# Proteins of Mac1- and Gr1-positive bone marrow myeloid cells from control mice

Mac1 (CD11b) and Gr1 mark granulocytes and other myeloid cells in mouse bone marrow. These cells came from control mice carrying the Mx-cre transgene with both calreticulin (Calr) alleles intact. They served as the comparison for mice whose blood-forming cells lack Calr. Calreticulin is an endoplasmic reticulum chaperone that binds calcium, and the human gene is frequently mutated in myeloproliferative neoplasms.

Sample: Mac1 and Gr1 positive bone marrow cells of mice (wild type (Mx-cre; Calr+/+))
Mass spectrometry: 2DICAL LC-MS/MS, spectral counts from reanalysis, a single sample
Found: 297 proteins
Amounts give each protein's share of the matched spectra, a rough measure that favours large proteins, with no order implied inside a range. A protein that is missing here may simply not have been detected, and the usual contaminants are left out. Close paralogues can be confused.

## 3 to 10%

| gene | protein id | description |
| --- | --- | --- |
| Actg1 | P63260 | Actin, cytoplasmic 2 |
| H4c1 | P62806 | Histone H4 |
| S100a9 | P31725 | Protein S100-A9 |

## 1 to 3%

| gene | accession | protein name |
| --- | --- | --- |
| Anxa1 | P10107 | Annexin A1 |
| Chil3 | O35744 | Chitinase-like protein 3 |
| Flna | Q8BTM8 | Filamin-A |
| Gpi | P06745 | Glucose-6-phosphate isomerase |
| H1-2 | P15864 | Histone H1.2 |
| H2ac4 | C0HKE1 | Histone H2A type 1-B |
| H2bc4 | Q6ZWY9 | Histone H2B type 1-C/E/G |
| Hspa8 | P63017 | Heat shock cognate 71 kDa protein |
| Ltf | P08071 | Lactotransferrin |
| Mpo | P11247 | Myeloperoxidase |
| Myh9 | Q8VDD5 | Myosin-9 |
| Ngp | O08692 | Neutrophilic granule protein |
| Tkt | P40142 | Transketolase |
| Tln1 | P26039 | Talin-1 |
| Vim | P20152 | Vimentin |

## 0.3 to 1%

| gene name | protein id | name |
| --- | --- | --- |
| Aldh2 | P47738 | Aldehyde dehydrogenase, mitochondrial |
| Aldoa | P05064 | Fructose-bisphosphate aldolase A |
| Atp5f1a | Q03265 | ATP synthase F(1) complex subunit alpha, mitochondrial |
| Atp5f1b | P56480 | ATP synthase F(1) complex catalytic subunit beta, mitochondrial |
| Cd177 | Q8R2S8 | CD177 antigen |
| Coro1a | O89053 | Coronin-1A |
| Ctsg | P28293 | Cathepsin G |
| Cybb | Q61093 | NADPH oxidase 2 |
| Eef1a1 | P10126 | Elongation factor 1-alpha 1 |
| Eno1 | P17182 | Alpha-enolase |
| G6pdx | Q00612 | Glucose-6-phosphate 1-dehydrogenase X |
| Gapdh | P16858 | Glyceraldehyde-3-phosphate dehydrogenase |
| Gm49368 | Q3U1U4 | Predicted gene, 49368 |
| Gstm1 | P10649 | Glutathione S-transferase Mu 1 |
| H1-4 | P43274 | Histone H1.4 |
| H1-5 | P43276 | Histone H1.5 |
| H3-3a | P84244 | Histone H3.3 |
| Hk3 | Q3TRM8 | Hexokinase-3 |
| Hmgb2 | P30681 | High mobility group protein B2 |
| Hnrnpk | P61979 | Heterogeneous nuclear ribonucleoprotein K |
| Hnrnpm | Q9D0E1 | Heterogeneous nuclear ribonucleoprotein M |
| Hsp90ab1 | P11499 | Heat shock protein HSP 90-beta |
| Hsp90b1 | P08113 | Endoplasmin |
| Hspa5 | P20029 | Endoplasmic reticulum chaperone BiP |
| Hspa9 | P38647 | Stress-70 protein, mitochondrial |
| Iqgap1 | Q9JKF1 | Ras GTPase-activating-like protein IQGAP1 |
| Itgb2 | P11835 | Integrin beta-2 |
| Lcn2 | P11672 | Neutrophil gelatinase-associated lipocalin |
| Lcp1 | Q61233 | Plastin-2 |
| Ldha | P06151 | L-lactate dehydrogenase A chain |
| Lmnb1 | P14733 | Lamin-B1 |
| Lta4h | P24527 | Leukotriene A-4 hydrolase |
| Mdh2 | P08249 | Malate dehydrogenase, mitochondrial |
| Mmp9 | P41245 | Matrix metalloproteinase-9 |
| Msn | P26041 | Moesin |
| Myl12b | Q3THE2 | Myosin regulatory light chain 12B |
| Myl6 | Q60605 | Myosin light polypeptide 6 |
| P4hb | P09103 | Protein disulfide-isomerase |
| Pdia3 | P27773 | Protein disulfide-isomerase A3 |
| Pfn1 | P62962 | Profilin-1 |
| Pgd | Q9DCD0 | 6-phosphogluconate dehydrogenase, decarboxylating |
| Pkm | P52480 | Pyruvate kinase PKM |
| Ppia | P17742 | Peptidyl-prolyl cis-trans isomerase A |
| Prdx5 | P99029 | Peroxiredoxin-5, mitochondrial |
| Pygl | Q9ET01 | Glycogen phosphorylase, liver form |
| Rab1b | Q9D1G1 | Ras-related protein Rab-1B |
| Serpinb1a | Q9D154 | Leukocyte elastase inhibitor A |
| Slc25a5 | P51881 | ADP/ATP translocase 2 |
| Sun2 | Q8BJS4 | SUN domain-containing protein 2 |
| Tagln2 | Q9WVA4 | Transgelin-2 |
| Taldo1 | Q93092 | Transaldolase |
| Tmsb4x | P20065 | Thymosin beta-4 |
| Tpm3-rs7 | D3Z2H9 | Tropomyosin 3, related sequence 7 |
| Tuba1b | P05213 | Tubulin alpha-1B chain |
| Tubb5 | P99024 | Tubulin beta-5 chain |
| Vcl | Q64727 | Vinculin |
| Ywhae | P62259 | 14-3-3 protein epsilon |
| Ywhaz | P63101 | 14-3-3 protein zeta/delta |

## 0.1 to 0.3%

| gene | accession | protein name |
| --- | --- | --- |
| Aco2 | Q99KI0 | Aconitate hydratase, mitochondrial |
| Actn4 | P57780 | Alpha-actinin-4 |
| Actr2 | P61161 | Actin-related protein 2 |
| Actr3 | Q99JY9 | Actin-related protein 3 |
| Adpgk | Q8VDL4 | ADP-dependent glucokinase |
| Adss1 | P28650 | Adenylosuccinate synthetase isozyme 1 |
| Alb | P07724 | Albumin |
| Alox5ap | P30355 | Arachidonate 5-lipoxygenase-activating protein |
| Anxa11 | P97384 | Annexin A11 |
| Anxa2 | P07356 | Annexin A2 |
| Anxa3 | O35639 | Annexin A3 |
| Arf1 | P84078 | ADP-ribosylation factor 1 |
| Arhgdib | Q61599 | Rho GDP-dissociation inhibitor 2 |
| Arpc3 | Q9JM76 | Actin-related protein 2/3 complex subunit 3 |
| Arpc4 | P59999 | Actin-related protein 2/3 complex subunit 4 |
| Arpc5 | Q9CPW4 | Actin-related protein 2/3 complex subunit 5 |
| Atp2a3 | Q64518 | Sarcoplasmic/endoplasmic reticulum calcium ATPase 3 |
| Calm1 | P0DP26 | Calmodulin-1 |
| Calr | P14211 | Calreticulin |
| Cap1 | P40124 | Adenylyl cyclase-associated protein 1 |
| Capg | P24452 | Macrophage-capping protein |
| Capn1 | O35350 | Calpain-1 catalytic subunit |
| Capza1 | P47753 | F-actin-capping protein subunit alpha-1 |
| Capzb | P47757 | F-actin-capping protein subunit beta |
| Cct3 | P80318 | T-complex protein 1 subunit gamma |
| Cct6a | P80317 | T-complex protein 1 subunit zeta |
| Cfl1 | P18760 | Cofilin-1 |
| Chi3l1 | Q61362 | Chitinase-3-like protein 1 |
| Ckap4 | Q8BMK4 | Cytoskeleton-associated protein 4 |
| Clic1 | Q9Z1Q5 | Chloride intracellular channel protein 1 |
| Cltc | Q68FD5 | Clathrin heavy chain 1 |
| Cotl1 | Q9CQI6 | Coactosin-like protein |
| Cox4i1 | P19783 | Cytochrome c oxidase subunit 4 isoform 1, mitochondrial |
| Cpne3 | Q8BT60 | Copine-3 |
| Cs | Q9CZU6 | Citrate synthase, mitochondrial |
| Cyba | Q61462 | Cytochrome b-245 light chain |
| Ddx5 | Q61656 | Probable ATP-dependent RNA helicase DDX5 |
| Eef2 | P58252 | Elongation factor 2 |
| Eif4a1 | P60843 | Eukaryotic initiation factor 4A-I |
| Ero1a | Q8R180 | ERO1-like protein alpha |
| Ezr | P26040 | Ezrin |
| Fermt3 | Q8K1B8 | Fermitin family homolog 3 |
| Fgr | P14234 | Tyrosine-protein kinase Fgr |
| Gdi2 | Q61598 | Rab GDP dissociation inhibitor beta |
| Gm6793 | B2RXM2 | Heterogeneous nuclear ribonucleoprotein A3 |
| Gmfg | Q9ERL7 | Glia maturation factor gamma |
| Gnai2 | P08752 | Guanine nucleotide-binding protein G(i) subunit alpha-2 |
| Gsn | P13020 | Gelsolin |
| H1-1 | P43275 | Histone H1.1 |
| H2az1 | P0C0S6 | Histone H2A.Z |
| Hcls1 | P49710 | Hematopoietic lineage cell-specific protein |
| Hexb | P20060 | Beta-hexosaminidase subunit beta |
| Hk1 | P17710 | Hexokinase-1 |
| Hnrnpa2b1 | O88569 | Heterogeneous nuclear ribonucleoproteins A2/B1 |
| Hnrnpc | Q9Z204 | Heterogeneous nuclear ribonucleoproteins C1/C2 |
| Hnrnpd | Q60668 | Heterogeneous nuclear ribonucleoprotein D0 |
| Hnrnpu | Q8VEK3 | Heterogeneous nuclear ribonucleoprotein U |
| Hp | Q61646 | Haptoglobin |
| Hp1bp3 | Q3TEA8 | Heterochromatin protein 1-binding protein 3 |
| Hprt1 | P00493 | Hypoxanthine-guanine phosphoribosyltransferase |
| Hsd17b11 | Q9EQ06 | Estradiol 17-beta-dehydrogenase 11 |
| Hspd1 | P63038 | 60 kDa heat shock protein, mitochondrial |
| Hspe1 | Q64433 | 10 kDa heat shock protein, mitochondrial |
| Lbr | Q3U9G9 | Delta(14)-sterol reductase LBR |
| Lrg1 | Q91XL1 | Leucine-rich HEV glycoprotein |
| Lsp1 | P19973 | Lymphocyte-specific protein 1 |
| Lyz2 | P08905 | Lysozyme C-2 |
| Macroh2a1 | Q9QZQ8 | Core histone macro-H2A.1 |
| Man2b1 | O09159 | Lysosomal alpha-mannosidase |
| Mdh1 | P14152 | Malate dehydrogenase, cytoplasmic |
| Mif | P34884 | Macrophage migration inhibitory factor |
| Mmp8 | O70138 | Neutrophil collagenase |
| Ncf1 | Q09014 | Neutrophil cytosol factor 1 |
| Ncf4 | P97369 | Neutrophil cytosol factor 4 |
| Ncl | P09405 | Nucleolin |
| Pcbp1 | P60335 | Poly(rC)-binding protein 1 |
| Pcbp2 | Q61990 | Poly(rC)-binding protein 2 |
| Pcna | P17918 | Proliferating cell nuclear antigen |
| Pdia4 | P08003 | Protein disulfide-isomerase A4 |
| Pdia6 | Q922R8 | Protein disulfide-isomerase A6 |
| Pgk1 | P09411 | Phosphoglycerate kinase 1 |
| Phb1 | P67778 | Prohibitin 1 |
| Phgdh | Q61753 | D-3-phosphoglycerate dehydrogenase |
| Plbd1 | Q8VCI0 | Phospholipase B-like 1 |
| Pnp | P23492 | Purine nucleoside phosphorylase |
| Ppib | P24369 | Peptidyl-prolyl cis-trans isomerase B |
| Pram1 | Q6BCL1 | PML-RARA-regulated adapter molecule 1 |
| Prdx6 | O08709 | Peroxiredoxin-6 |
| Ptma | P26350 | Prothymosin alpha |
| Ptpn6 | P29351 | Tyrosine-protein phosphatase non-receptor type 6 |
| Ptprc | P06800 | Receptor-type tyrosine-protein phosphatase C |
| Rab11b | P46638 | Ras-related protein Rab-11B |
| Rab27a | Q9ERI2 | Ras-related protein Rab-27A |
| Rab2a | P53994 | Ras-related protein Rab-2A |
| Rab5c | P35278 | Ras-related protein Rab-5C |
| Rab6a | P35279 | Ras-related protein Rab-6A |
| Rab7a | P51150 | Ras-related protein Rab-7a |
| Rac1 | P63001 | Ras-related C3 botulinum toxin substrate 1 |
| Ran | P62827 | GTP-binding nuclear protein Ran |
| Rap1a | P62835 | Ras-related protein Rap-1A |
| Rpl13 | P47963 | Large ribosomal subunit protein eL13 |
| Rpl18 | P35980 | Large ribosomal subunit protein eL18 |
| Rpl22 | P67984 | Large ribosomal subunit protein eL22 |
| Rpl24 | Q8BP67 | Large ribosomal subunit protein eL24 |
| Rpl28 | P41105 | Large ribosomal subunit protein eL28 |
| Rpl6 | P47911 | Large ribosomal subunit protein eL6 |
| Rpl7 | P14148 | Large ribosomal subunit protein uL30 |
| Rpl7a | P12970 | Large ribosomal subunit protein eL8 |
| Rpl8 | P62918 | Large ribosomal subunit protein uL2 |
| Rplp0 | P14869 | Large ribosomal subunit protein uL10 |
| Rplp2 | P99027 | Large ribosomal subunit protein P2 |
| Rpn1 | Q91YQ5 | Dolichyl-diphosphooligosaccharide--protein glycosyltransferase subunit 1 |
| Rps16 | P14131 | Small ribosomal subunit protein uS9 |
| Rps18 | P62270 | Small ribosomal subunit protein uS13 |
| Rps25 | P62852 | Small ribosomal subunit protein eS25 |
| Rps27a | P62983 | Ubiquitin-ribosomal protein eS31 fusion protein |
| Rps3 | P62908 | Small ribosomal subunit protein uS3 |
| Rps3a | P97351 | Small ribosomal subunit protein eS1 |
| Rps8 | P62242 | Small ribosomal subunit protein eS8 |
| Rps9 | Q6ZWN5 | Small ribosomal subunit protein uS4 |
| Rpsa | P14206 | Small ribosomal subunit protein uS2 |
| S100a6 | P14069 | Protein S100-A6 |
| Scp2 | P32020 | Sterol carrier protein 2 |
| Sec61a1 | P61620 | Protein transport protein Sec61 subunit alpha isoform 1 |
| Sfpq | Q8VIJ6 | Splicing factor, proline- and glutamine-rich |
| Snrpd3 | P62320 | Small nuclear ribonucleoprotein Sm D3 |
| Sptbn1 | Q62261 | Spectrin beta chain, non-erythrocytic 1 |
| Srsf2 | Q62093 | Serine/arginine-rich splicing factor 2 |
| Stip1 | Q60864 | Stress-induced-phosphoprotein 1 |
| Stmn1 | P54227 | Stathmin |
| Tmpo | Q61029 | Lamina-associated polypeptide 2, isoforms beta/delta/epsilon/gamma |
| Top2a | Q01320 | DNA topoisomerase 2-alpha |
| Tpi1 | P17751 | Triosephosphate isomerase |
| Tuba4a | P68368 | Tubulin alpha-4A chain |
| Tubb4b | P68372 | Tubulin beta-4B chain |
| Txn | P10639 | Thioredoxin |
| Uba1 | Q02053 | Ubiquitin-like modifier-activating enzyme 1 |
| Uqcrc2 | Q9DB77 | Cytochrome b-c1 complex subunit 2, mitochondrial |
| Vat1 | Q62465 | Synaptic vesicle membrane protein VAT-1 homolog |
| Vcp | Q01853 | Transitional endoplasmic reticulum ATPase |
| Wdr1 | O88342 | WD repeat-containing protein 1 |
| Ywhab | Q9CQV8 | 14-3-3 protein beta/alpha |
| Ywhah | P68510 | 14-3-3 protein eta |

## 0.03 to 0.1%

| gene | accession | description |
| --- | --- | --- |
| Actn1 | Q7TPR4 | Alpha-actinin-1 |
| Ahcy | P50247 | Adenosylhomocysteinase |
| Ak2 | Q9WTP6 | Adenylate kinase 2, mitochondrial |
| Arhgef1 | Q61210 | Rho guanine nucleotide exchange factor 1 |
| Arpc2 | Q9CVB6 | Actin-related protein 2/3 complex subunit 2 |
| Atp5f1c | Q91VR2 | ATP synthase F(1) complex subunit gamma, mitochondrial |
| Atp5pf | P97450 | ATP synthase peripheral stalk subunit F6, mitochondrial |
| Atp6v1a | P50516 | V-type proton ATPase catalytic subunit A |
| Atp6v1b2 | P62814 | V-type proton ATPase subunit B, brain isoform |
| B2m | P01887 | Beta-2-microglobulin |
| Capza2 | P47754 | F-actin-capping protein subunit alpha-2 |
| Cct4 | P80315 | T-complex protein 1 subunit delta |
| Cct8 | P42932 | T-complex protein 1 subunit theta |
| Coro7 | Q9D2V7 | Coronin-7 |
| Cox7a2 | P48771 | Cytochrome c oxidase subunit 7A2, mitochondrial |
| Cpne1 | Q8C166 | Copine-1 |
| Cyfip1 | Q7TMB8 | Cytoplasmic FMR1-interacting protein 1 |
| Ddost | O54734 | Dolichyl-diphosphooligosaccharide--protein glycosyltransferase 48 kDa subunit |
| Ddx39a | Q8VDW0 | ATP-dependent RNA helicase DDX39A |
| Dock2 | Q8C3J5 | Dedicator of cytokinesis protein 2 |
| Eef1d | P57776 | Elongation factor 1-delta |
| Efhd2 | Q9D8Y0 | EF-hand domain-containing protein D2 |
| Elane | Q3UP87 | Neutrophil elastase |
| Erp29 | P57759 | Endoplasmic reticulum resident protein 29 |
| Gda | Q9R111 | Guanine deaminase |
| Gng12 | Q9DAS9 | Guanine nucleotide-binding protein G(I)/G(S)/G(O) subunit gamma-12 |
| Got2 | P05202 | Aspartate aminotransferase, mitochondrial |
| Gpd2 | Q64521 | Glycerol-3-phosphate dehydrogenase, mitochondrial |
| Hm13 | Q9D8V0 | Signal peptide peptidase |
| Hnrnpa1 | P49312 | Heterogeneous nuclear ribonucleoprotein A1 |
| Hnrnpl | Q8R081 | Heterogeneous nuclear ribonucleoprotein L |
| Hsd11b1 | P50172 | 11-beta-hydroxysteroid dehydrogenase 1 |
| Idh3a | Q9D6R2 | Isocitrate dehydrogenase [NAD] subunit alpha, mitochondrial |
| Ifitm2 | Q99J93 | Interferon-induced transmembrane protein 2 |
| Il16 | O54824 | Pro-interleukin-16 |
| Impa1 | O55023 | Inositol monophosphatase 1 |
| Khsrp | Q3U0V1 | Far upstream element-binding protein 2 |
| Kpnb1 | P70168 | Importin subunit beta-1 |
| Lasp1 | Q61792 | LIM and SH3 domain protein 1 |
| Mapk3 | Q63844 | Mitogen-activated protein kinase 3 |
| Msra | Q9D6Y7 | Mitochondrial peptide methionine sulfoxide reductase |
| Nucb1 | Q02819 | Nucleobindin-1 |
| Ostf1 | Q62422 | Osteoclast-stimulating factor 1 |
| Pgam1 | Q9DBJ1 | Phosphoglycerate mutase 1 |
| Ppp2r1a | Q76MZ3 | Serine/threonine-protein phosphatase 2A 65 kDa regulatory subunit A alpha isoform |
| Prss34 | Q80UR4 | Mast cell protease-11 |
| Psma7 | Q9Z2U0 | Proteasome subunit alpha type-7 |
| Ptgr1 | Q91YR9 | Prostaglandin reductase 1 |
| Rack1 | P68040 | Small ribosomal subunit protein RACK1 |
| Rbmx | Q9WV02 | RNA-binding motif protein, X chromosome |
| Rhoa | Q9QUI0 | Transforming protein RhoA |
| Rhog | P84096 | Rho-related GTP-binding protein RhoG |
| Rpl14 | Q9CR57 | Large ribosomal subunit protein eL14 |
| Rpl17 | Q9CPR4 | Large ribosomal subunit protein uL22 |
| Rpl26 | P61255 | Large ribosomal subunit protein uL24 |
| Rpl3 | P27659 | Large ribosomal subunit protein uL3 |
| Rps10 | P63325 | Small ribosomal subunit protein eS10 |
| Rps14 | P62264 | Small ribosomal subunit protein uS11 |
| Rps15a | P62245 | Small ribosomal subunit protein uS8 |
| Rps19 | Q9CZX8 | Small ribosomal subunit protein eS19 |
| Rps2 | P25444 | Small ribosomal subunit protein uS5 |
| Rps28 | P62858 | Small ribosomal subunit protein eS28 |
| Rps6 | P62754 | Small ribosomal subunit protein eS6 |
| Sh3bgrl3 | Q91VW3 | SH3 domain-binding glutamic acid-rich-like protein 3 |
| Slc25a3 | Q8VEM8 | Solute carrier family 25 member 3 |
| Slc2a3 | P32037 | Solute carrier family 2, facilitated glucose transporter member 3 |
| Snrpd2 | P62317 | Small nuclear ribonucleoprotein Sm D2 |
| Snrpe | P62305 | Small nuclear ribonucleoprotein E |
| Sqor | Q9R112 | Sulfide:quinone oxidoreductase, mitochondrial |
| Sri | Q6P069 | Sorcin |
| Srsf1 | Q6PDM2 | Serine/arginine-rich splicing factor 1 |
| Ssr1 | Q9CY50 | Translocon-associated protein subunit alpha |
| Tmem14c | Q9CQN6 | Transmembrane protein 14C |
| Ube2n | P61089 | Ubiquitin-conjugating enzyme E2 N |
| Uggt1 | Q6P5E4 | UDP-glucose:glycoprotein glucosyltransferase 1 |
| Vasp | P70460 | Vasodilator-stimulated phosphoprotein |
| Vps26b | Q8C0E2 | Vacuolar protein sorting-associated protein 26B |
| Zyx | Q62523 | Zyxin |

Granule proteins of the neutrophil lineage rank highly. These include neutrophilic granule protein and lactotransferrin from later-stage granules, and myeloperoxidase and cathepsin G from primary granules, so both immature and maturing granulocytes appear to be present. The cytosolic neutrophil protein S100-A9, core histones and cytoskeletal proteins such as actin, myosin-9 and filamin-A are also among the most abundant.